Title: PA14_70350 Putative thioesterase in Pseudomonas aeruginosa [A0A0H2ZJD7]

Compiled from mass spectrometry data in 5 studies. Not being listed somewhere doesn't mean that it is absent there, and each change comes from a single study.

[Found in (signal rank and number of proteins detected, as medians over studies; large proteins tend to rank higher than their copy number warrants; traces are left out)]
- pellicle biofilm	no. 680 of 1800 (1 study)
- cultured cells	no. 1600 of 2600 (5 studies, 1400 to 2600)

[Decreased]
- nutrient-replete growth vs 48 h nitrogen starvation, in Pseudomonas aeruginosa UCBPP-PA14 cells in MOPS minimal medium: 2.3× (n=4)